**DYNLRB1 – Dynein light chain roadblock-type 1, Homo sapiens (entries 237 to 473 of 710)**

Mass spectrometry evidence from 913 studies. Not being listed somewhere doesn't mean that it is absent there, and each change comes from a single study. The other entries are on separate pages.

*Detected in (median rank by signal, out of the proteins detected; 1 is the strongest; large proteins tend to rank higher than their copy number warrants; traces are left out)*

- monocytes; #1100 of 3400 (2 studies, 910 to 1300)
- keratinocytes; #1200 of 4100 (4 studies, 1000 to 2700)
- left atrium; #1400 of 5300 (1 study)
- hippocampus; #1200 of 4100 (4 studies, 840 to 2000)
- gingival crevicular fluid (Homo sapiens with microbial community); #940 of 2500 (1 study)
- Calu-3 cells (Homo sapiens with Severe acute respiratory syndrome coronavirus 2); #1600 of 7400 (4 studies, 1100 to 2700)
- brain organoids (Homo sapiens with Oropouche virus); #1400 of 5200 (1 study)
- coronary artery smooth muscle cells; #1100 of 3600 (2 studies, 1000 to 1300)
- oral squamous cell carcinoma; #1300 of 4600 (1 study)
- dermal microvascular endothelial cells; #1600 of 6700 (2 studies, 950 to 2200)
- myospheres; #950 of 2500 (1 study)
- MCF10A cells; #1500 of 6000 (6 studies, 630 to 3500)
- brainstem organoids; #1000 of 3000 (1 study)
- low-grade serous ovarian carcinoma cell lines; #1400 of 5500 (1 study)
- tear fluid; #1100 of 3000 (3 studies, 900 to 1800)
- carotid artery; #890 of 2200 (1 study)
- T cells; #1200 of 4100 (2 studies, 1100 to 1300)
- epithelium overlying fibroblastic foci; #970 of 2500 (1 study)
- iPS cells; #1200 of 3800 (4 studies, 1000 to 2000)
- HFFF2 cells; #1600 of 6700 (1 study)
- dorsolateral prefrontal cortex; #1000 of 2800 (1 study)
- melanoma; #1700 of 7300 (3 studies, 840 to 4300)
- differentiated neural progenitor cells; #1500 of 5900 (1 study)
- pluripotent stem cells; #1500 of 5600 (1 study)
- 22Rv1 cells; #1400 of 4700 (4 studies, 380 to 1800)
- N/TERT keratinocytes; #1400 of 4700 (1 study)
- fibroblasts; #1700 of 7000 (4 studies, 1200 to 3300)
- ovarian tumor; #1700 of 7300 (3 studies, 1300 to 2000)
- NB1 cells; #1800 of 8300 (2 studies, 770 to 2900)
- pancreatic stellate cells; #1100 of 2800 (2 studies, 690 to 1400)
- HFF-1 cells (Homo sapiens with Monkeypox virus); #1100 of 3000 (1 study)
- K562 cells; #1600 of 6200 (17 studies, middle half 1200 to 2200)
- myotubes; #1200 of 3500 (2 studies, 800 to 1600)
- HepaRG cells; #970 of 2200 (2 studies, 860 to 1100)
- H226 cells; #1200 of 3100 (1 study)
- JHOC-5 cells; #1700 of 6900 (2 studies, 1600 to 1800)
- OCI-AML3 cells; #1400 of 4300 (3 studies, 1100 to 2000)
- GAMG cells; #1700 of 7000 (2 studies, 1300 to 2200)
- OCI cells; #1100 of 2900 (1 study)
- SNU-387 cells; #1700 of 6300 (2 studies, 1500 to 1800)
- NIH:OVCAR-3 cells; #1500 of 4900 (1 study)
- meninges; #1100 of 2800 (2 studies)
- myocardium; #1100 of 2800 (1 study)
- carotid atherosclerotic plaque; #1200 of 3000 (2 studies, 970 to 1400)
- HFFF-TERT fibroblasts; #1800 of 6900 (2 studies, 1600 to 1900)
- H292 cells; #870 of 1700 (1 study)
- HFFF-TERT fibroblasts (Homo sapiens with Vaccinia virus); #1800 of 6900 (2 studies, 1700 to 1800)
- bronchial epithelial cells (Homo sapiens with Severe acute respiratory syndrome-related coronavirus); #1600 of 5400 (1 study)
- iPSC-derived astrocytes; #1800 of 6900 (3 studies, 1000 to 3200)
- SUM159PT cells; #1600 of 5600 (3 studies, 1500 to 3500)
- 1321N1 cells; #2200 of 11000 (1 study)
- A1847 cells; #1400 of 4400 (1 study)
- tumor interstitial fluid; #1000 of 2200 (1 study)
- LNCaP cells; #1700 of 6300 (5 studies, 1500 to 2900)
- epidermis; #1100 of 2600 (1 study)
- iPSC-derived myoblasts; #1600 of 5700 (1 study)
- Ewing sarcoma cells; #1900 of 7300 (1 study)
- RKO cells; #1700 of 5900 (5 studies, 880 to 2800)
- iPSC-derived neuronal cells; #1900 of 7600 (1 study)
- glioma stem cells; #2000 of 8500 (2 studies, 850 to 3200)
- HFFF2 cells (Homo sapiens with Human betaherpesvirus 5); #1800 of 6800 (1 study)
- transplanted colon organoids; #1500 of 4700 (1 study)
- lung tumor; #1500 of 4700 (3 studies, 920 to 2500)
- MAST109 cells; #2100 of 8700 (1 study)
- bronchial epithelial cells; #1600 of 5500 (1 study)
- endometrium; #1400 of 4000 (1 study)
- A549-ACE2 cells (Homo sapiens with Severe acute respiratory syndrome-related coronavirus); #1700 of 5700 (1 study)
- intestinal epithelial cell monolayers; #1600 of 5500 (1 study)
- skeletal muscle; #1200 of 2900 (6 studies, 610 to 3200)
- Huh7 cells; #1900 of 7400 (9 studies, middle half 1600 to 2700)
- iPSC-derived endothelial cells; #1800 of 6700 (1 study)
- Ramos cells; #1500 of 4500 (5 studies, 870 to 4400)
- prostate cancer organoids; #1900 of 7100 (1 study)
- ocular surface; #900 of 1600 (1 study)
- cerebral organoids; #1800 of 6100 (5 studies, 460 to 4400)
- enteroids; #1800 of 6300 (1 study)
- HaCaT cells; #1600 of 4900 (6 studies, 820 to 2200)
- Expi293F cells; #1300 of 3400 (1 study)
- MV4-11 cells; #1800 of 6000 (5 studies, 700 to 2400)
- cancer cell lines; #1900 of 6600 (1 study)
- oocytes; #1000 of 1900 (1 study)
- esophageal epithelium; #1200 of 2500 (1 study)
- pelvis; #1700 of 5400 (1 study)
- retina; #1500 of 4100 (2 studies, 1000 to 1900)
- U2OS cells; #1900 of 6700 (11 studies, middle half 1500 to 3200)
- MCF-7 cells; #1600 of 4800 (22 studies, middle half 1100 to 2300)
- entorhinal cortex; #1600 of 4800 (1 study)
- AMO-1 cells; #1700 of 5300 (1 study)
- lentoid bodies; #2200 of 8700 (1 study)
- ovary; #1400 of 3600 (2 studies)
- muscle-tendon tissue; #1300 of 3000 (1 study)
- medulloblastoma; #2000 of 7700 (2 studies, 1600 to 2500)
- KCNR cells; #2200 of 8700 (1 study)
- SK-BR-3 cells; #1800 of 5700 (2 studies, 340 to 3200)
- glioblastoma cells; #1900 of 6800 (4 studies, 640 to 2200)
- HepG2 cells; #1900 of 6400 (18 studies, middle half 1500 to 2300)
- THP-1 cells; #1800 of 6000 (9 studies, middle half 1300 to 2100)
- kidney; #1400 of 3400 (6 studies, 1000 to 1800)
- neuroblastoma cells; #1500 of 3800 (1 study)
- MIA PaCa-2 cells; #1800 of 5600 (8 studies, middle half 1200 to 3000)
- frontal cortex; #1400 of 3700 (5 studies, 580 to 2100)
- pancreatic cancer cells; #2000 of 7000 (2 studies, 1300 to 2700)
- Kasumi-1 cells; #1700 of 5200 (2 studies, 1200 to 2200)
- Caco-2 cells; #1700 of 4900 (6 studies, 650 to 2100)
- tumor-associated macrophages; #1600 of 4700 (2 studies, 1500 to 1800)
- hepatic stellate cells; #1900 of 6400 (1 study)
- OE33 cells; #1600 of 4600 (2 studies, 690 to 2600)
- seminal vesicle; #1000 of 1800 (1 study)
- NCI-H292 cells; #1100 of 2000 (1 study)
- endothelial cells; #1200 of 2700 (2 studies, 370 to 2100)
- HFFF-TERT fibroblasts (Homo sapiens with Human betaherpesvirus 5); #2000 of 7000 (2 studies, 1900 to 2100)
- EOL-1 cells; #1800 of 5900 (1 study)
- MOLM-13 cells; #2100 of 7600 (2 studies, 1700 to 2500)
- DKFZ-BT66 cells; #1800 of 5700 (1 study)
- pancreas; #1900 of 6300 (2 studies, 640 to 3200)
- SK-N-BE(2) cells; #1800 of 5600 (1 study)
- prefrontal cortex; #2300 of 8500 (1 study)
- SeAx cells; #1400 of 3500 (1 study)
- MEG-01 cells; #2100 of 7300 (2 studies, 1000 to 3200)
- neural stem cells; #2300 of 8400 (2 studies, 370 to 4100)
- THP-1 cells (Homo sapiens with Mycobacterium marinum); #1400 of 3100 (1 study)
- A549 cells (Homo sapiens with Severe acute respiratory syndrome coronavirus 2); #1800 of 5500 (2 studies, 1100 to 2600)
- lung; #1400 of 3100 (7 studies, 640 to 3900)
- iPSC-derived podocytes; #1400 of 3400 (1 study)
- pancreatic duct-like organoids; #1800 of 5200 (2 studies, 1600 to 2000)
- T2 cells; #1700 of 4700 (1 study)
- UM-UC-3 cells; #1800 of 5200 (1 study)
- fibroblastic foci; #1300 of 2700 (1 study)
- internal thoracic artery endothelial cells; #1400 of 3000 (1 study)
- bronchial epithelial cells (Homo sapiens with Severe acute respiratory syndrome coronavirus 2); #1800 of 5400 (1 study)
- trophoblast stem cells; #1600 of 4400 (1 study)
- iPSC-derived microglia; #1600 of 4300 (2 studies, 840 to 2400)
- A549 cells (Homo sapiens with Influenza A virus); #2100 of 7100 (4 studies, 950 to 5000)
- U251 cells; #2000 of 6600 (2 studies, 1300 to 2800)
- monocyte-derived macrophages; #1900 of 5700 (6 studies, 560 to 2700)
- A-498 cells; #2200 of 7400 (1 study)
- lymph node; #1100 of 2000 (1 study)
- granulosa cells; #1600 of 4000 (4 studies, 1400 to 1700)
- RS4;11 cells; #1900 of 5800 (1 study)
- thyroid; #1100 of 1900 (1 study)
- kidney cortex; #1700 of 4600 (2 studies, 1700 to 1800)
- urothelial tumoroids; #1600 of 3800 (1 study)
- MM6 cells; #2000 of 5900 (1 study)
- Tig120 fibroblasts; #1500 of 3500 (1 study)
- NB4 cells; #1800 of 4900 (2 studies, 1500 to 2100)
- UMRC-2 cells; #1300 of 2400 (1 study)
- right atrial appendage; #1600 of 3900 (1 study)
- ARPE-19 cells; #2100 of 6600 (2 studies, 750 to 3500)
- SF188 cells; #1400 of 2800 (1 study)
- HEK293A cells; #1700 of 4400 (1 study)
- Calu-3 cells; #2300 of 7400 (2 studies, 1100 to 3400)
- SK-N-BE(2) cells (Homo sapiens with Human alphaherpesvirus 3); #2000 of 5600 (1 study)
- SET-2 cells; #2000 of 5900 (1 study)
- pelvis bone marrow; #2000 of 5500 (1 study)
- HCT116 cells; #2100 of 6100 (18 studies, middle half 1700 to 2400)
- Mast97 cells; #2500 of 8700 (1 study)
- pericytes (Homo sapiens with Severe acute respiratory syndrome coronavirus 2); #2200 of 6500 (1 study)
- tonsil; #1300 of 2200 (1 study)
- brainstem; #1700 of 4000 (1 study)
- AsPC-1 cells; #2200 of 6700 (1 study)
- T-ALL cells; #2300 of 7500 (1 study)
- premotor cortex; #1600 of 3700 (1 study)
- 293T cells; #2000 of 5400 (2 studies, 1600 to 2400)
- CaOV3 cells; #1900 of 5000 (1 study)
- foreskin fibroblasts; #2100 of 5800 (2 studies, 1100 to 3000)
- HSMM-C3 cells; #1700 of 4100 (1 study)
- stem cell-derived cerebral organoids; #2000 of 5600 (1 study)
- KG-1a cells; #2100 of 6000 (1 study)
- THP-1 macrophages; #1900 of 4900 (7 studies, 730 to 2600)
- 293T cells (Homo sapiens with Severe acute respiratory syndrome coronavirus 2); #2400 of 7600 (1 study)
- K029A cells; #2200 of 6600 (1 study)
- pericytes (Homo sapiens with Human immunodeficiency virus 1 with Severe acute respiratory syndrome coronavirus 2); #2200 of 6500 (1 study)
- GP2d cells; #2200 of 6200 (1 study)
- memory T cells; #2100 of 5500 (1 study)
- prostate cancer cells; #2500 of 8400 (2 studies, 790 to 4300)
- HEK293T cells (Homo sapiens with Severe acute respiratory syndrome coronavirus 2); #2000 of 5200 (1 study)
- choroid plexus organoids; #2200 of 6300 (1 study)
- KG-1 cells; #2200 of 6000 (1 study)
- parietal cortex; #1700 of 3700 (1 study)
- interventricular septum; #2100 of 5400 (1 study)
- naive pluripotent stem cells; #1800 of 4300 (1 study)
- EGI-1 cells; #2100 of 5800 (1 study)
- SK-MEL-147 cells; #2500 of 8000 (1 study)
- CA1 region of hippocampus; #2000 of 5300 (1 study)
- WM-266-4 cells; #1400 of 2500 (1 study)
- naive T cells; #2100 of 5400 (1 study)
- dermal lymphatic endothelial cells; #1900 of 4600 (1 study)
- medulloblastoma tumor; #2600 of 8300 (1 study)
- embryonic stem cells; #2400 of 7200 (5 studies, 560 to 3400)
- SK-MEL-28 cells; #2400 of 7000 (2 studies, 2100 to 2700)
- visceral adipose tissue; #1400 of 2500 (1 study)
- BLM cells; #2500 of 7700 (1 study)
- Mono-Mac-6 cells; #2200 of 6000 (1 study)
- HEL92.1.7 cells; #2200 of 5800 (1 study)
- astrocytes; #2000 of 4800 (2 studies, 700 to 3300)
- breast tumor; #2000 of 4700 (4 studies, 700 to 2900)
- activated CD4+ T cells; #1700 of 3400 (1 study)
- OVCAR-3 cells; #2700 of 8700 (2 studies, 680 to 4700)
- Flp-In T-REx 293 cells; #2600 of 8300 (1 study)
- HaCaT cells (Homo sapiens with Human alphaherpesvirus 1); #2200 of 5800 (1 study)
- peripheral blood mononuclear cells; #2300 of 6300 (3 studies, 1100 to 3000)
- OCI-AML2 cells; #2100 of 5200 (2 studies, 1700 to 2600)
- induced regulatory T cells; #1700 of 3500 (1 study)
- chronic lymphocytic leukemia cells; #1900 of 4000 (2 studies, 1700 to 2000)
- temporal cortex; #2000 of 4800 (2 studies, 1700 to 2300)
- BJ fibroblasts; #1500 of 2500 (1 study)
- OCI-AML5 cells; #2300 of 5900 (1 study)
- right atrium; #2100 of 5200 (2 studies, 1400 to 2800)
- BT-20 cells; #2300 of 6000 (2 studies, 330 to 4200)
- liver sinusoidal endothelial cells; #2400 of 6800 (1 study)
- Caco-2 cells (Homo sapiens with Severe acute respiratory syndrome coronavirus 2); #2100 of 5200 (3 studies, 1900 to 2300)
- UT-7 cells; #2300 of 5900 (1 study)
- testis; #2300 of 5700 (1 study)
- blood neutrophils; #1900 of 4100 (5 studies, 940 to 3200)
- peripheral blood leukemia cells; #2300 of 5600 (1 study)
- iris; #1600 of 2800 (1 study)
- breast; #2400 of 6600 (2 studies, 780 to 4100)
- Merkel cell carcinoma xenograft tumor (Homo sapiens with Mus musculus); #3100 of 11000 (1 study)
- ME-1 cells; #2300 of 5800 (1 study)
- AML cells; #2300 of 5700 (3 studies, 2200 to 3200)
- gastric cancer cell lines; #2600 of 7500 (1 study)
- Huh7 cells (Homo sapiens with Severe acute respiratory syndrome coronavirus 2); #2600 of 7600 (1 study)
- cortical organoids; #2100 of 4900 (4 studies, 1800 to 2400)
- C-28/I2 cells; #1900 of 3800 (1 study)
- CD34+ hematopoietic stem/progenitor cells; #2600 of 7000 (1 study)
- SIG-M5 cells; #2400 of 5800 (1 study)
- OV81.2 cells; #2600 of 7200 (1 study)
- NCI-H1975 cells; #2800 of 7900 (1 study)
- liver; #2200 of 5000 (10 studies, middle half 1500 to 2500)
- PL-21 cells; #2400 of 5700 (1 study)
- OCI-Ly1 cells; #2800 of 7900 (1 study)
- PLB-985 cells; #2400 of 5900 (1 study)
- MM.1S cells; #2400 of 5900 (5 studies, 1400 to 3900)
- pancreatic tumor; #2900 of 8200 (2 studies, 2300 to 3500)
- JeKo-1 cells; #2400 of 5500 (1 study)
- craniopharyngioma; #2300 of 5300 (1 study)
- Capan-2 cells; #2300 of 4900 (1 study)